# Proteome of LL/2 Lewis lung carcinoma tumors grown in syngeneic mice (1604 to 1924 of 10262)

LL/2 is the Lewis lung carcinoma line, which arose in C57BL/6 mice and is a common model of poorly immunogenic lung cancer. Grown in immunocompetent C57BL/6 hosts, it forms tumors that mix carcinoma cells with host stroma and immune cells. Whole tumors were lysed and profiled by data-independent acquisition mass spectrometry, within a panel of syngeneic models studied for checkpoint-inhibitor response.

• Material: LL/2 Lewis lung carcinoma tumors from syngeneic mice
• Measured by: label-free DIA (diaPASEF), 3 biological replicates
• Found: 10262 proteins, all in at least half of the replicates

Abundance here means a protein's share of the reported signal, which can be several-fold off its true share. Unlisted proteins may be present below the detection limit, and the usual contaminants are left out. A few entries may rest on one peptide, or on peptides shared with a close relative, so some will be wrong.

Rank,Gene name,Protein,Abundance (ppm)
1604,Rad23a,UV excision repair protein RAD23 homolog A,110
1605,Metap1,Methionine aminopeptidase 1,110
1606,Cd38,ADP-ribosyl cyclase/cyclic ADP-ribose hydrolase 1,110
1607,Anks1a,Ankyrin repeat and SAM domain-containing protein 1A,110
1608,Atp12a,Potassium-transporting ATPase alpha chain 2,110
1609,Pak2,Serine/threonine-protein kinase PAK 2,110
1610,Grhpr,Glyoxylate reductase/hydroxypyruvate reductase,110
1611,Aco1,Cytoplasmic aconitate hydratase,110
1612,Tbcb,Tubulin-folding cofactor B,110
1613,Ppp2r2a,Serine/threonine-protein phosphatase 2A 55 kDa regulatory subunit B alpha isoform,110
1614,Tmco1,Calcium load-activated calcium channel,110
1615,Bag2,BAG family molecular chaperone regulator 2,110
1616,Fv4,Retrovirus-related Env polyprotein from Fv-4 locus,110
1617,Eif4g2,Eukaryotic translation initiation factor 4 gamma 2,110
1618,Fam50a,Protein FAM50A,110
1619,Rab31,Ras-related protein Rab-31,110
1620,Wls,Protein wntless homolog,110
1621,Ist1,IST1 homolog,110
1622,Ampd2,AMP deaminase 2,110
1623,Ugp2,UTP--glucose-1-phosphate uridylyltransferase,100
1624,Aacs,Acetoacetyl-CoA synthetase,100
1625,Ncam1,Neural cell adhesion molecule 1,100
1626,Gna13,Guanine nucleotide-binding protein subunit alpha-13,100
1627,Ndufb6,NADH dehydrogenase [ubiquinone] 1 beta subcomplex subunit 6,100
1628,Ythdf3,YTH domain-containing family protein 3,100
1629,Naa16,"N-alpha-acetyltransferase 16, NatA auxiliary subunit",100
1630,Tomm40,Mitochondrial import receptor subunit TOM40 homolog,100
1631,Psmc5,26S proteasome regulatory subunit 8,100
1632,Itgb5,Integrin beta-5,100
1633,Glrx,Glutaredoxin-1,100
1634,Pgm1,Phosphoglucomutase-1,100
1635,Fcer1g,High affinity immunoglobulin epsilon receptor subunit gamma,100
1636,Wdr12,Ribosome biogenesis protein WDR12,100
1637,Tmlhe,"Trimethyllysine dioxygenase, mitochondrial",100
1638,Actn3,Alpha-actinin-3,100
1639,Galnt1,Polypeptide N-acetylgalactosaminyltransferase 1,100
1640,Adam17,Disintegrin and metalloproteinase domain-containing protein 17,100
1641,Ahcyl2,Putative adenosylhomocysteinase 3,100
1642,Tmem167a,Protein kish-A,100
1643,Pecr,Peroxisomal trans-2-enoyl-CoA reductase,100
1644,Noc2l,Nucleolar complex protein 2 homolog,100
1645,Sdhd,"Succinate dehydrogenase [ubiquinone] cytochrome b small subunit, mitochondrial",100
1646,Pgam5,"Serine/threonine-protein phosphatase PGAM5, mitochondrial",100
1647,Lemd2,LEM domain-containing protein 2,100
1648,Krr1,KRR1 small subunit processome component homolog,100
1649,Nploc4,Nuclear protein localization protein 4 homolog,100
1650,Arpc5l,Actin-related protein 2/3 complex subunit 5-like protein,100
1651,Ppp1cb,Serine/threonine-protein phosphatase PP1-beta catalytic subunit,100
1652,Drg2,Developmentally-regulated GTP-binding protein 2,100
1653,Nup160,Nuclear pore complex protein Nup160,100
1654,Pitpna,Phosphatidylinositol transfer protein alpha isoform,100
1655,Gpx3,Glutathione peroxidase 3,100
1656,Eno3,Beta-enolase,100
1657,Higd1a,"HIG1 domain family member 1A, mitochondrial",100
1658,Rfc2,Replication factor C subunit 2,100
1659,Twf2,Twinfilin-2,100
1660,Col4a1,Collagen alpha-1(IV) chain,100
1661,Exosc6,Exosome complex component MTR3,100
1662,Mrps6,Small ribosomal subunit protein bS6m,100
1663,Trmt112,Multifunctional methyltransferase subunit TRM112-like protein,100
1664,Ergic3,Endoplasmic reticulum-Golgi intermediate compartment protein 3,100
1665,Npepl1,Probable aminopeptidase NPEPL1,100
1666,Adgre1,Adhesion G protein-coupled receptor E1,100
1667,Syne2,Nesprin-2,100
1668,Erg28,Ergosterol biosynthetic protein 28 homolog,100
1669,Ndufa11,NADH dehydrogenase [ubiquinone] 1 alpha subcomplex subunit 11,100
1670,Atp6v1g2,V-type proton ATPase subunit G 2,100
1671,Timm44,Mitochondrial import inner membrane translocase subunit TIM44,100
1672,Tnpo3,Transportin-3,100
1673,Myl4,Myosin light chain 4,100
1674,Nmral1,NmrA-like family domain-containing protein 1,100
1675,Adipoq,Adiponectin,100
1676,Lyar,Cell growth-regulating nucleolar protein,100
1677,Rock2,Rho-associated protein kinase 2,100
1678,Usp7,Ubiquitin carboxyl-terminal hydrolase 7,100
1679,Scyl1,N-terminal kinase-like protein,100
1680,Atp6v1f,V-type proton ATPase subunit F,100
1681,Farsa,Phenylalanine--tRNA ligase alpha subunit,100
1682,Mrps34,Small ribosomal subunit protein mS34,100
1683,Rras,Ras-related protein R-Ras,100
1684,Cpsf6,Cleavage and polyadenylation specificity factor subunit 6,100
1685,Ppp1r18,Phostensin,100
1686,Lmf1,Lipase maturation factor 1,100
1687,Rars2,"Probable arginine--tRNA ligase, mitochondrial",100
1688,Sf3b4,Splicing factor 3B subunit 4,100
1689,Nucb2,Nucleobindin-2,100
1690,Gorasp2,Golgi reassembly-stacking protein 2,100
1691,Pmm2,Phosphomannomutase 2,99
1692,Yars1,"Tyrosine--tRNA ligase, cytoplasmic",99
1693,Gnb3,Guanine nucleotide-binding protein G(I)/G(S)/G(T) subunit beta-3,99
1694,Pdcd5,Programmed cell death protein 5,99
1695,Aimp2,Aminoacyl tRNA synthase complex-interacting multifunctional protein 2,99
1696,Hmga2,High mobility group protein HMGI-C,99
1697,Fabp3,"Fatty acid-binding protein, heart",99
1698,Acsl4,Long-chain-fatty-acid--CoA ligase 4,99
1699,Cd14,Monocyte differentiation antigen CD14,99
1700,Scamp3,Secretory carrier-associated membrane protein 3,99
1701,Utp20,Small subunit processome component 20 homolog,99
1702,Sephs1,"Selenide, water dikinase 1",99
1703,Yipf5,Protein YIPF5,99
1704,Pelp1,"Proline-, glutamic acid- and leucine-rich protein 1",99
1705,Rprd1b,Regulation of nuclear pre-mRNA domain-containing protein 1B,99
1706,Mrpl22,Large ribosomal subunit protein uL22m,99
1707,Prc1,Protein regulator of cytokinesis 1,99
1708,Cpt2,"Carnitine O-palmitoyltransferase 2, mitochondrial",99
1709,Arfgef2,Brefeldin A-inhibited guanine nucleotide-exchange protein 2,99
1710,Man1a2,"Mannosyl-oligosaccharide 1,2-alpha-mannosidase IB",99
1711,Lyz2,Lysozyme C-2,98
1712,Endod1,Endonuclease domain-containing 1 protein,98
1713,Abcf2,ATP-binding cassette sub-family F member 2,98
1714,Myh14,Myosin-14,98
1715,Dnph1,5-hydroxymethyl-dUMP N-hydrolase,98
1716,Rab9a,Ras-related protein Rab-9A,98
1717,Scarb2,Lysosome membrane protein 2,98
1718,Ddx56,Probable ATP-dependent RNA helicase DDX56,98
1719,Usp39,Ubiquitin carboxyl-terminal hydrolase 39,98
1720,Ppil1,Peptidyl-prolyl cis-trans isomerase-like 1,98
1721,Niban2,Protein Niban 2,98
1722,Troap,Tastin,98
1723,Itsn2,Intersectin-2,98
1724,Tmx4,Thioredoxin-related transmembrane protein 4,98
1725,Bcat2,"Branched-chain-amino-acid aminotransferase, mitochondrial",98
1726,Acp2,Lysosomal acid phosphatase,98
1727,Pno1,RNA-binding protein PNO1,97
1728,Comtd1,Catechol O-methyltransferase domain-containing protein 1,97
1729,Tnpo2,Transportin-2,97
1730,Nrm,Nurim,97
1731,Smc4,Structural maintenance of chromosomes protein 4,97
1732,Smc2,Structural maintenance of chromosomes protein 2,97
1733,Opa1,"Dynamin-like GTPase OPA1, mitochondrial",97
1734,Pdlim5,PDZ and LIM domain protein 5,97
1735,Lsm6,U6 snRNA-associated Sm-like protein LSm6,97
1736,Gk,Glycerol kinase,97
1737,Tmem165,Putative divalent cation/proton antiporter TMEM165,97
1738,Nip7,60S ribosome subunit biogenesis protein NIP7 homolog,97
1739,Kif11,Kinesin-like protein KIF11,97
1740,Rbfox2,RNA binding protein fox-1 homolog 2,97
1741,Dync1li1,Cytoplasmic dynein 1 light intermediate chain 1,96
1742,Tex264,Testis-expressed protein 264 homolog,96
1743,Pld4,5'-3' exonuclease PLD4,96
1744,Ca3,Carbonic anhydrase 3,96
1745,Gstm3,Glutathione S-transferase Mu 3,96
1746,Rbm25,RNA-binding protein 25,96
1747,Eif5,Eukaryotic translation initiation factor 5,96
1748,Ctnnd1,Catenin delta-1,96
1749,Rps29,Small ribosomal subunit protein uS14,96
1750,Nup88,Nuclear pore complex protein Nup88,96
1751,Gsdmd,Gasdermin-D,96
1752,Praf2,PRA1 family protein 2,96
1753,Acaca,Acetyl-CoA carboxylase 1,96
1754,Hnrnpll,Heterogeneous nuclear ribonucleoprotein L-like,96
1755,Ufc1,Ubiquitin-fold modifier-conjugating enzyme 1,95
1756,Ftsj3,pre-rRNA 2'-O-ribose RNA methyltransferase FTSJ3,95
1757,Tbcd,Tubulin-specific chaperone D,95
1758,Ap3d1,AP-3 complex subunit delta-1,95
1759,Ctsa,Lysosomal protective protein,95
1760,Tmtc3,Protein O-mannosyl-transferase TMTC3,95
1761,Mrpl50,Large ribosomal subunit protein mL50,95
1762,Fam98b,Protein FAM98B,95
1763,Mrpl37,Large ribosomal subunit protein mL37,95
1764,Ddt,D-dopachrome decarboxylase,95
1765,Sec23b,Protein transport protein Sec23B,95
1766,Tmem254,Transmembrane protein 254,95
1767,Nxf1,Nuclear RNA export factor 1,95
1768,Gbp7,Guanylate-binding protein 7,95
1769,Usp9x,Ubiquitin carboxyl-terminal hydrolase 9X,95
1770,Fkbp11,Peptidyl-prolyl cis-trans isomerase FKBP11,94
1771,Stim1,Stromal interaction molecule 1,94
1772,Tsfm,"Elongation factor Ts, mitochondrial",94
1773,Mrpl9,Large ribosomal subunit protein bL9m,94
1774,Emilin1,EMILIN-1,94
1775,Rad21,Double-strand-break repair protein rad21 homolog,94
1776,Nol10,Nucleolar protein 10,94
1777,Nrdc,Nardilysin,94
1778,Cbfb,Core-binding factor subunit beta,94
1779,Bclaf1,Bcl-2-associated transcription factor 1,94
1780,Cdc42bpg,Serine/threonine-protein kinase MRCK gamma,94
1781,Plod2,"Procollagen-lysine,2-oxoglutarate 5-dioxygenase 2",94
1782,Slirp,"SRA stem-loop-interacting RNA-binding protein, mitochondrial",94
1783,Fzr1,Fizzy-related protein homolog,94
1784,Aip,AH receptor-interacting protein,94
1785,Fam177a1,Protein FAM177A1,94
1786,Atp13a1,Endoplasmic reticulum transmembrane helix translocase,93
1787,Cnn3,Calponin-3,93
1788,Exosc2,Exosome complex component RRP4,93
1789,Cope,Coatomer subunit epsilon,93
1790,Tram1,Translocating chain-associated membrane protein 1,93
1791,Gde1,Glycerophosphodiester phosphodiesterase 1,93
1792,Rfc4,Replication factor C subunit 4,93
1793,Cybc1,Cytochrome b-245 chaperone 1,93
1794,Cd81,CD81 antigen,93
1795,Sbds,Ribosome maturation protein SBDS,93
1796,Romo1,Reactive oxygen species modulator 1,93
1797,Ncbp1,Nuclear cap-binding protein subunit 1,93
1798,Mrps23,Small ribosomal subunit protein mS23,93
1799,Slc35b2,Adenosine 3'-phospho 5'-phosphosulfate transporter 1,93
1800,Itga5,Integrin alpha-5,92
1801,Plbd1,Phospholipase B-like 1,92
1802,Sccpdh,Saccharopine dehydrogenase-like oxidoreductase,92
1803,Znf207,BUB3-interacting and GLEBS motif-containing protein ZNF207,92
1804,Napg,Gamma-soluble NSF attachment protein,92
1805,Nup54,Nuclear pore complex protein Nup54,92
1806,Selenbp1,Methanethiol oxidase,92
1807,Cstf2,Cleavage stimulation factor subunit 2,92
1808,Kmt2d,Histone-lysine N-methyltransferase 2D,92
1809,Grb2,Growth factor receptor-bound protein 2,92
1810,Pwp2,Periodic tryptophan protein 2 homolog,92
1811,Cul2,Cullin-2,92
1812,Plaa,Phospholipase A-2-activating protein,92
1813,Atp5mk,"ATP synthase F(0) complex subunit k, mitochondrial",92
1814,Ptpn1,Tyrosine-protein phosphatase non-receptor type 1,92
1815,Ipo9,Importin-9,91
1816,Dbnl,Drebrin-like protein,91
1817,Cdc37,Hsp90 co-chaperone Cdc37,91
1818,Rgs22,Regulator of G-protein signaling 22,91
1819,Adrm1,Proteasomal ubiquitin receptor ADRM1,91
1820,Emc4,ER membrane protein complex subunit 4,91
1821,Dhodh,"Dihydroorotate dehydrogenase (quinone), mitochondrial",91
1822,Pura,Transcriptional activator protein Pur-alpha,91
1823,Eci1,"Enoyl-CoA delta isomerase 1, mitochondrial",91
1824,Nipsnap3b,Protein NipSnap homolog 3B,91
1825,Prkcd,Protein kinase C delta type,91
1826,Rab5a,Ras-related protein Rab-5A,91
1827,Mrps27,Small ribosomal subunit protein mS27,90
1828,Galnt2,Polypeptide N-acetylgalactosaminyltransferase 2,90
1829,Chmp1b2,Charged multivesicular body protein 1B2,90
1830,Acot1,Acyl-coenzyme A thioesterase 1,90
1831,H6pd,GDH/6PGL endoplasmic bifunctional protein,90
1832,Rhot2,Mitochondrial Rho GTPase 2,90
1833,Yme1l1,ATP-dependent zinc metalloprotease YME1L1,90
1834,Pitpnb,Phosphatidylinositol transfer protein beta isoform,90
1835,Sel1l,Protein sel-1 homolog 1,90
1836,Ubr5,E3 ubiquitin-protein ligase UBR5,90
1837,Far1,Fatty acyl-CoA reductase 1,90
1838,Rcn1,Reticulocalbin-1,90
1839,Tgoln1,Trans-Golgi network integral membrane protein 1,90
1840,Pon2,Serum paraoxonase/arylesterase 2,90
1841,Ap3b1,AP-3 complex subunit beta-1,90
1842,Emc8,ER membrane protein complex subunit 8,89
1843,Slc25a20,Mitochondrial carnitine/acylcarnitine carrier protein,89
1844,Ppfibp1,Liprin-beta-1,89
1845,Dock7,Dedicator of cytokinesis protein 7,89
1846,Map3k19,Mitogen-activated protein kinase kinase kinase 19,89
1847,Emc6,ER membrane protein complex subunit 6,89
1848,Ly75,Lymphocyte antigen 75,89
1849,Ifi30,Gamma-interferon-inducible lysosomal thiol reductase,89
1850,Npm3,Nucleoplasmin-3,89
1851,Csrp1,Cysteine and glycine-rich protein 1,89
1852,Ppif,"Peptidyl-prolyl cis-trans isomerase F, mitochondrial",89
1853,Cops2,COP9 signalosome complex subunit 2,89
1854,Prpsap2,Phosphoribosyl pyrophosphate synthase-associated protein 2,89
1855,Ubl5,Ubiquitin-like protein 5,88
1856,Lnpk,Endoplasmic reticulum junction formation protein lunapark,88
1857,Rpl7l1,Large ribosomal subunit protein uL30-like 1,88
1858,Poldip2,Polymerase delta-interacting protein 2,88
1859,Eef1e1,Eukaryotic translation elongation factor 1 epsilon-1,88
1860,Cdkn2c,Cyclin-dependent kinase 4 inhibitor C,88
1861,Ppih,Peptidyl-prolyl cis-trans isomerase H,88
1862,Polr2b,DNA-directed RNA polymerase II subunit RPB2,88
1863,Mri1,Methylthioribose-1-phosphate isomerase,88
1864,Des,Desmin,88
1865,Nme4,"Nucleoside diphosphate kinase, mitochondrial",88
1866,Pabpn1,Polyadenylate-binding protein 2,88
1867,Lsm2,U6 snRNA-associated Sm-like protein LSm2,88
1868,Tubb1,Tubulin beta-1 chain,87
1869,Cda,Cytidine deaminase,87
1870,Raver1,Ribonucleoprotein PTB-binding 1,87
1871,Cmtm7,CKLF-like MARVEL transmembrane domain-containing protein 7,87
1872,Prkacb,cAMP-dependent protein kinase catalytic subunit beta,87
1873,Nudcd2,NudC domain-containing protein 2,87
1874,Dnajc10,DnaJ homolog subfamily C member 10,87
1875,Cops4,COP9 signalosome complex subunit 4,87
1876,Pfas,Phosphoribosylformylglycinamidine synthase,87
1877,Ubqln1,Ubiquilin-1,87
1878,Cuta,Protein CutA,87
1879,Nit2,Omega-amidase NIT2,87
1880,Nqo2,Ribosyldihydronicotinamide dehydrogenase [quinone],87
1881,Stag2,Cohesin subunit SA-2,87
1882,Lrrc40,Leucine-rich repeat-containing protein 40,87
1883,Txndc12,Thioredoxin domain-containing protein 12,87
1884,Akap8,A-kinase anchor protein 8,87
1885,Pola1,DNA polymerase alpha catalytic subunit,87
1886,Lsm12,Protein LSM12,86
1887,Dtymk,Thymidylate kinase,86
1888,Scamp4,Secretory carrier-associated membrane protein 4,86
1889,Dcakd,Dephospho-CoA kinase domain-containing protein,86
1890,Igkc,Immunoglobulin kappa constant,86
1891,Hmox1,Heme oxygenase 1,86
1892,Dis3,Exosome complex exonuclease RRP44,86
1893,Idi1,Isopentenyl-diphosphate Delta-isomerase 1,86
1894,Hspa13,Heat shock 70 kDa protein 13,86
1895,Cops3,COP9 signalosome complex subunit 3,86
1896,Mettl1,tRNA (guanine-N(7)-)-methyltransferase,86
1897,Mrps22,Small ribosomal subunit protein mS22,86
1898,Rab32,Ras-related protein Rab-32,86
1899,Serpina3n,Serine protease inhibitor A3N,86
1900,Dhrs7,Dehydrogenase/reductase SDR family member 7,86
1901,Supt5h,Transcription elongation factor SPT5,86
1902,Uqcrq,Cytochrome b-c1 complex subunit 8,86
1903,Pdlim2,PDZ and LIM domain protein 2,86
1904,Coasy,Bifunctional coenzyme A synthase,85
1905,Seh1l,Nucleoporin SEH1,85
1906,Igkv12-41,Immunoglobulin kappa chain variable 12-41,85
1907,Mtrex,Exosome RNA helicase MTR4,85
1908,Gng5,Guanine nucleotide-binding protein G(I)/G(S)/G(O) subunit gamma-5,85
1909,Lamtor4,Ragulator complex protein LAMTOR4,85
1910,Pef1,Peflin,85
1911,Itga7,Integrin alpha-7,85
1912,Pfdn1,Prefoldin subunit 1,85
1913,Pdcd10,Programmed cell death protein 10,85
1914,Hat1,Histone acetyltransferase type B catalytic subunit,85
1915,Nvl,Nuclear valosin-containing protein-like,85
1916,Lyn,Tyrosine-protein kinase Lyn,85
1917,Mme,Neprilysin,85
1918,Mpst,3-mercaptopyruvate sulfurtransferase,85
1919,Sap18,Histone deacetylase complex subunit SAP18,85
1920,Mrpl35,Large ribosomal subunit protein bL35m,85
1921,Rrp12,RRP12-like protein,84
1922,Xrcc5,X-ray repair cross-complementing protein 5,84
1923,Ndufs5,NADH dehydrogenase [ubiquinone] iron-sulfur protein 5,84
1924,Arhgap17,Rho GTPase-activating protein 17,84